# Proteome of human cervical ThinPrep liquid-based cytology samples (rows 1–229 of 458)

ThinPrep samples are cervical smears: cells brushed from the cervix and stored in a methanol-based fixative for cytology and HPV testing. Here the cell pellets from women seen at a gynaecology outpatient clinic were digested and analysed by shotgun mass spectrometry. Samples from women whose cytology was negative, showed atypical squamous cells of undetermined significance, or showed low-grade lesions or worse were pooled. The study's focus was MCM3, a DNA replication licensing factor that marks dividing cells, and envoplakin, a cornified-envelope protein of differentiated squamous epithelium.

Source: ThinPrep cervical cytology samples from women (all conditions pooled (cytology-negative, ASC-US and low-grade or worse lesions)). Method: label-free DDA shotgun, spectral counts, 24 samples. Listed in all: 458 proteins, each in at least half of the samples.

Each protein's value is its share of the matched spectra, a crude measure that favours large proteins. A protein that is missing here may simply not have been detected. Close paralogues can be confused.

KRT13 (Keratin, type I cytoskeletal 13): 46000 ppm; ALB (Albumin): 43000 ppm; DSP (Desmoplakin): 41000 ppm; KRT6A (Keratin, type II cytoskeletal 6A): 29000 ppm; KRT4 (Keratin, type II cytoskeletal 4): 29000 ppm; PPL (Periplakin): 23000 ppm; ACTG1 (Actin, cytoplasmic 2): 19000 ppm; ANXA1 (Annexin A1): 17000 ppm; LTF (Lactotransferrin): 15000 ppm; TF (Serotransferrin): 14000 ppm; CRNN (Cornulin): 13000 ppm; KRT5 (Keratin, type II cytoskeletal 5): 12000 ppm; EVPL (Envoplakin): 12000 ppm; MUC5B (Mucin-5B): 10000 ppm; P0DOX5 (Immunoglobulin gamma-1 heavy chain): 10000 ppm; JUP (Junction plakoglobin): 9800 ppm; MYH9 (Myosin-9): 9600 ppm; S100A9 (Protein S100-A9): 9200 ppm; SERPINB3 (Serpin B3): 9100 ppm; ANXA2 (Annexin A2): 8600 ppm; PKM (Pyruvate kinase PKM): 8400 ppm; C3 (Complement C3): 8300 ppm; HBA1 (Hemoglobin subunit alpha): 8000 ppm.
AHNAK (Neuroblast differentiation-associated protein AHNAK): 7900 ppm; FABP5 (Fatty acid-binding protein 5): 7800 ppm; HSPB1 (Heat shock protein beta-1): 7500 ppm; SPRR3 (Small proline-rich protein 3): 7300 ppm; FCGBP (IgGFc-binding protein): 7300 ppm, seen in 23 of 24; HBB (Hemoglobin subunit beta): 7100 ppm; S100A8 (Protein S100-A8): 7100 ppm; SFN (14-3-3 protein sigma): 7000 ppm; IGKC (Immunoglobulin kappa constant): 6900 ppm; MPO (Myeloperoxidase): 6500 ppm; A2ML1 (Alpha-2-macroglobulin-like protein 1): 6500 ppm; KRT14 (Keratin, type I cytoskeletal 14): 6400 ppm; TUBB4B (Tubulin beta-4B chain): 6400 ppm; IGHA1 (Immunoglobulin heavy constant alpha 1): 6200 ppm; PGK1 (Phosphoglycerate kinase 1): 6000 ppm; ENO1 (Alpha-enolase): 6000 ppm; GAPDH (Glyceraldehyde-3-phosphate dehydrogenase): 5900 ppm; KRT16 (Keratin, type I cytoskeletal 16): 5700 ppm; YWHAZ (14-3-3 protein zeta/delta): 5700 ppm; CTSG (Cathepsin G): 5600 ppm; ACTN4 (Alpha-actinin-4): 5500 ppm; PKP1 (Plakophilin-1): 5300 ppm, seen in 23 of 24; PPIA (Peptidyl-prolyl cis-trans isomerase A): 5200 ppm.
EEF1A1 (Elongation factor 1-alpha 1): 5100 ppm; LGALS7 (Galectin-7): 5000 ppm; SERPINB1 (Leukocyte elastase inhibitor): 4700 ppm; ALDOA (Fructose-bisphosphate aldolase A): 4600 ppm; PIGR (Polymeric immunoglobulin receptor): 4500 ppm, seen in 23 of 24; EEF2 (Elongation factor 2): 4400 ppm; KRT78 (Keratin, type II cytoskeletal 78): 4200 ppm, seen in 23 of 24; HSPA1A (Heat shock 70 kDa protein 1A): 4200 ppm; HP (Haptoglobin): 4100 ppm; IGLC3 (Immunoglobulin lambda constant 3): 4100 ppm; TPI1 (Triosephosphate isomerase): 4000 ppm; IVL (Involucrin): 3800 ppm; EZR (Ezrin): 3800 ppm; H4C1 (Histone H4): 3800 ppm; DSG3 (Desmoglein-3): 3700 ppm, seen in 23 of 24; TKT (Transketolase): 3600 ppm; HSP90AB1 (Heat shock protein HSP 90-beta): 3500 ppm; VIM (Vimentin): 3400 ppm, seen in 22 of 24; HSPA8 (Heat shock cognate 71 kDa protein): 3400 ppm; P4HB (Protein disulfide-isomerase): 3400 ppm; LDHA (L-lactate dehydrogenase A chain): 3400 ppm; H2BC5 (Histone H2B type 1-D): 3300 ppm; PDIA3 (Protein disulfide-isomerase A3): 3200 ppm.
FGB (Fibrinogen beta chain): 3200 ppm, seen in 22 of 24; LMNA (Prelamin-A/C): 3200 ppm; PRDX1 (Peroxiredoxin-1): 3100 ppm; TUBA1B (Tubulin alpha-1B chain): 3100 ppm; PFN1 (Profilin-1): 3000 ppm; GSTP1 (Glutathione S-transferase P): 2900 ppm; IGHG3 (Immunoglobulin heavy constant gamma 3): 2900 ppm; PGAM1 (Phosphoglycerate mutase 1): 2900 ppm; SCEL (Sciellin): 2900 ppm, seen in 23 of 24; SLPI (Antileukoproteinase): 2800 ppm, seen in 23 of 24; TGM1 (Protein-glutamine gamma-glutamyltransferase K): 2800 ppm, seen in 23 of 24; CRABP2 (Cellular retinoic acid-binding protein 2): 2800 ppm; ATP5F1B (ATP synthase F(1) complex subunit beta, mitochondrial): 2700 ppm; CLTC (Clathrin heavy chain 1): 2700 ppm; ELANE (Neutrophil elastase): 2600 ppm; GBP6 (Guanylate-binding protein 6): 2600 ppm, seen in 22 of 24; ATP5F1A (ATP synthase F(1) complex subunit alpha, mitochondrial): 2600 ppm; ZNF185 (Zinc finger protein 185): 2600 ppm, seen in 23 of 24; GSN (Gelsolin): 2600 ppm; WDR1 (WD repeat-containing protein 1): 2500 ppm; DSG1 (Desmoglein-1): 2500 ppm, seen in 20 of 24; RPS27A (Ubiquitin-ribosomal protein eS31 fusion protein): 2500 ppm; SPRR1A (Cornifin-A): 2500 ppm, seen in 23 of 24.
LYZ (Lysozyme C): 2400 ppm; CFL1 (Cofilin-1): 2400 ppm; CALML3 (Calmodulin-like protein 3): 2400 ppm; GDI2 (Rab GDP dissociation inhibitor beta): 2400 ppm; ECM1 (Extracellular matrix protein 1): 2300 ppm, seen in 23 of 24; MYL6 (Myosin light polypeptide 6): 2300 ppm; SERPINB4 (Serpin B4): 2300 ppm; KRT19 (Keratin, type I cytoskeletal 19): 2300 ppm; DSC2 (Desmocollin-2): 2300 ppm, seen in 23 of 24; PGD (6-phosphogluconate dehydrogenase, decarboxylating): 2200 ppm; HSPA5 (Endoplasmic reticulum chaperone BiP): 2200 ppm; PRDX2 (Peroxiredoxin-2): 2200 ppm; AZU1 (Azurocidin): 2200 ppm, seen in 20 of 24; LCP1 (Plastin-2): 2100 ppm, seen in 23 of 24; ANXA3 (Annexin A3): 2100 ppm, seen in 23 of 24; DEFA3 (Neutrophil defensin 3): 2100 ppm; ACTA1 (Actin, alpha skeletal muscle): 2000 ppm; GLUL (Glutamine synthetase): 1900 ppm, seen in 22 of 24; LCN2 (Neutrophil gelatinase-associated lipocalin): 1900 ppm; IGHG2 (Immunoglobulin heavy constant gamma 2): 1800 ppm, seen in 23 of 24; H1-2 (Histone H1.2): 1800 ppm; CSTB (Cystatin-B): 1800 ppm; HPX (Hemopexin): 1800 ppm, seen in 23 of 24.
S100A11 (Protein S100-A11): 1700 ppm; PKP3 (Plakophilin-3): 1700 ppm, seen in 20 of 24; A2M (Alpha-2-macroglobulin): 1700 ppm, seen in 19 of 24; CAPG (Macrophage-capping protein): 1700 ppm, seen in 23 of 24; PHGDH (D-3-phosphoglycerate dehydrogenase): 1600 ppm; GPI (Glucose-6-phosphate isomerase): 1600 ppm; CORO1A (Coronin-1A): 1600 ppm, seen in 22 of 24; VCP (Transitional endoplasmic reticulum ATPase): 1600 ppm; SERPINA1 (Alpha-1-antitrypsin): 1600 ppm, seen in 22 of 24; FLG (Filaggrin): 1600 ppm, seen in 23 of 24; CAP1 (Adenylyl cyclase-associated protein 1): 1600 ppm; SPINK5 (Serine protease inhibitor Kazal-type 5): 1600 ppm, seen in 20 of 24; FASN (Fatty acid synthase): 1600 ppm, seen in 20 of 24; TPM4 (Tropomyosin alpha-4 chain): 1500 ppm; KRT6B (Keratin, type II cytoskeletal 6B): 1500 ppm, seen in 23 of 24; KRT24 (Keratin, type I cytoskeletal 24): 1500 ppm; MMP9 (Matrix metalloproteinase-9): 1500 ppm, seen in 22 of 24; RNH1 (Ribonuclease inhibitor): 1500 ppm; H3C1 (Histone H3.1): 1500 ppm; KRT6C (Keratin, type II cytoskeletal 6C): 1400 ppm; RNASE3 (Eosinophil cationic protein): 1400 ppm, seen in 22 of 24; UBA1 (Ubiquitin-like modifier-activating enzyme 1): 1400 ppm; CRYAB (Alpha-crystallin B chain): 1400 ppm, seen in 23 of 24.
CP (Ceruloplasmin): 1400 ppm, seen in 19 of 24; EIF4A1 (Eukaryotic initiation factor 4A-I): 1400 ppm; HNRNPM (Heterogeneous nuclear ribonucleoprotein M): 1400 ppm, seen in 23 of 24; NCCRP1 (F-box only protein 50): 1400 ppm; IQGAP1 (Ras GTPase-activating-like protein IQGAP1): 1300 ppm; GC (Vitamin D-binding protein): 1300 ppm, seen in 20 of 24; CRISP3 (Cysteine-rich secretory protein 3): 1300 ppm, seen in 22 of 24; CSTA (Cystatin-A): 1300 ppm, seen in 18 of 24; NPEPPS (Puromycin-sensitive aminopeptidase): 1300 ppm, seen in 22 of 24; FGG (Fibrinogen gamma chain): 1300 ppm, seen in 20 of 24; ALOX12 (Polyunsaturated fatty acid lipoxygenase ALOX12): 1300 ppm, seen in 21 of 24; KRT2 (Keratin, type II cytoskeletal 2 epidermal): 1300 ppm, seen in 20 of 24; SERPINB5 (Serpin B5): 1300 ppm; ERO1A (ERO1-like protein alpha): 1300 ppm, seen in 22 of 24; ARHGDIB (Rho GDP-dissociation inhibitor 2): 1300 ppm, seen in 23 of 24; HNRNPK (Heterogeneous nuclear ribonucleoprotein K): 1200 ppm; HNRNPA1 (Heterogeneous nuclear ribonucleoprotein A1): 1200 ppm, seen in 23 of 24; ANXA8 (Annexin A8): 1200 ppm; FGA (Fibrinogen alpha chain): 1200 ppm, seen in 16 of 24; NAMPT (Nicotinamide phosphoribosyltransferase): 1200 ppm; ACTR3 (Actin-related protein 3): 1200 ppm, seen in 22 of 24; MDH2 (Malate dehydrogenase, mitochondrial): 1200 ppm, seen in 22 of 24; PRDX6 (Peroxiredoxin-6): 1200 ppm.
ORM1 (Alpha-1-acid glycoprotein 1): 1200 ppm, seen in 23 of 24; DBNL (Drebrin-like protein): 1200 ppm, seen in 23 of 24; HSPD1 (60 kDa heat shock protein, mitochondrial): 1200 ppm, seen in 22 of 24; AKR1B10 (Aldo-keto reductase family 1 member B10): 1200 ppm, seen in 21 of 24; TALDO1 (Transaldolase): 1100 ppm; S100A12 (Protein S100-A12): 1100 ppm, seen in 21 of 24; SBSN (Suprabasin): 1100 ppm, seen in 22 of 24; CALR (Calreticulin): 1100 ppm; HNRNPA2B1 (Heterogeneous nuclear ribonucleoproteins A2/B1): 1100 ppm, seen in 20 of 24; CBR1 (Carbonyl reductase [NADPH] 1): 1100 ppm; PRDX5 (Peroxiredoxin-5, mitochondrial): 1100 ppm; SPRR2B (Small proline-rich protein 2B): 1100 ppm, seen in 20 of 24; YWHAB (14-3-3 protein beta/alpha): 1100 ppm; YWHAE (14-3-3 protein epsilon): 1100 ppm, seen in 23 of 24; TUBB (Tubulin beta chain): 1100 ppm; GNB2 (Guanine nucleotide-binding protein G(I)/G(S)/G(T) subunit beta-2): 1000 ppm, seen in 23 of 24; IL1RN (Interleukin-1 receptor antagonist protein): 1000 ppm, seen in 21 of 24; PPP2R1A (Serine/threonine-protein phosphatase 2A 65 kDa regulatory subunit A alpha isoform): 1000 ppm, seen in 22 of 24; EEF1G (Elongation factor 1-gamma): 1000 ppm, seen in 23 of 24; NDRG1 (Protein NDRG1): 1000 ppm, seen in 23 of 24; CNFN (Cornifelin): 970 ppm, seen in 23 of 24; BPIFB1 (BPI fold-containing family B member 1): 970 ppm, seen in 21 of 24; IGHG4 (Immunoglobulin heavy constant gamma 4): 950 ppm, seen in 22 of 24.
RAB10 (Ras-related protein Rab-10): 950 ppm; EEF1D (Elongation factor 1-delta): 950 ppm, seen in 22 of 24; LGALS3 (Galectin-3): 940 ppm; HSP90AA1 (Heat shock protein HSP 90-alpha): 940 ppm, seen in 23 of 24; VDAC2 (Non-selective voltage-gated ion channel VDAC2): 930 ppm; LYPD3 (Ly6/PLAUR domain-containing protein 3): 920 ppm, seen in 21 of 24; TRIM29 (Tripartite motif-containing protein 29): 920 ppm, seen in 23 of 24; CLIC3 (Chloride intracellular channel protein 3): 910 ppm, seen in 21 of 24; CANX (Calnexin): 900 ppm; HSP90B1 (Endoplasmin): 890 ppm, seen in 22 of 24; BLVRB (Flavin reductase (NADPH)): 890 ppm; KRT15 (Keratin, type I cytoskeletal 15): 890 ppm, seen in 22 of 24; CALML5 (Calmodulin-like protein 5): 880 ppm, seen in 22 of 24; CDC42 (Cell division control protein 42 homolog): 870 ppm, seen in 22 of 24; SERPINB13 (Serpin B13): 870 ppm, seen in 20 of 24; SULT2B1 (Sulfotransferase 2B1): 870 ppm, seen in 20 of 24; LTA4H (Leukotriene A-4 hydrolase): 860 ppm, seen in 20 of 24; H2AC4 (Histone H2A type 1-B/E): 860 ppm, seen in 23 of 24; ACTN1 (Alpha-actinin-1): 860 ppm, seen in 17 of 24; NIBAN2 (Protein Niban 2): 860 ppm, seen in 21 of 24; IDH2 (Isocitrate dehydrogenase [NADP], mitochondrial): 840 ppm, seen in 23 of 24; NME2 (Nucleoside diphosphate kinase B): 830 ppm; P0DOX2 (Immunoglobulin alpha-2 heavy chain): 830 ppm, seen in 23 of 24.
S100A10 (Protein S100-A10): 810 ppm; TAGLN2 (Transgelin-2): 800 ppm, seen in 21 of 24; CAPZA1 (F-actin-capping protein subunit alpha-1): 790 ppm, seen in 23 of 24; CMPK1 (UMP-CMP kinase): 790 ppm, seen in 21 of 24; RPL18 (Large ribosomal subunit protein eL18): 780 ppm, seen in 23 of 24; TTR (Transthyretin): 780 ppm, seen in 19 of 24; C4A (Complement C4-A): 780 ppm, seen in 17 of 24; EPS8L1 (Epidermal growth factor receptor kinase substrate 8-like protein 1): 780 ppm, seen in 18 of 24; JCHAIN (Immunoglobulin J chain): 780 ppm, seen in 21 of 24; CFB (Complement factor B): 770 ppm, seen in 19 of 24; H1-5 (Histone H1.5): 770 ppm, seen in 20 of 24; POF1B (Protein POF1B): 770 ppm, seen in 18 of 24; CA1 (Carbonic anhydrase 1): 760 ppm, seen in 13 of 24; IGHM (Immunoglobulin heavy constant mu): 750 ppm, seen in 16 of 24; LDHB (L-lactate dehydrogenase B chain): 720 ppm, seen in 22 of 24; TUBA4A (Tubulin alpha-4A chain): 710 ppm, seen in 23 of 24; TGM3 (Protein-glutamine gamma-glutamyltransferase E): 710 ppm, seen in 17 of 24; KNG1 (Kininogen-1): 690 ppm, seen in 20 of 24; S100A14 (Protein S100-A14): 690 ppm, seen in 23 of 24; TMPRSS11B (Transmembrane protease serine 11B): 670 ppm, seen in 21 of 24; ANXA5 (Annexin A5): 670 ppm, seen in 22 of 24; PDCD6IP (Programmed cell death 6-interacting protein): 670 ppm, seen in 20 of 24.

Non-keratinizing squamous epithelium dominates the top of the list, with keratins 13, 4, 6A and 5 alongside desmoplakin, periplakin, envoplakin, cornulin and SPRR3, the building blocks of desmosomes and the cornified envelope. A smear is not pure epithelium: albumin, transferrin, haemoglobin and immunoglobulins point to plasma and blood, while myeloperoxidase, S100A8/A9, lactotransferrin, cathepsin G and azurocidin come from neutrophils. Mucin-5B and IgGFc-binding protein reflect cervical mucus.